8,9-EET

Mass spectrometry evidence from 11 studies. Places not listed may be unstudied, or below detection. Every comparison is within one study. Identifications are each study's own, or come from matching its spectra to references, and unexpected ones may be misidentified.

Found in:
blood plasma (Homo sapiens)  3 studies
blood serum (Mus musculus)  2 studies
liver (Homo sapiens)  1 study
C10 cells (Mus musculus)  1 study
lung (Mus musculus)  1 study
liver (Mus musculus)  1 study
spleen (Mus musculus)  1 study
blood plasma (Mus musculus)  1 study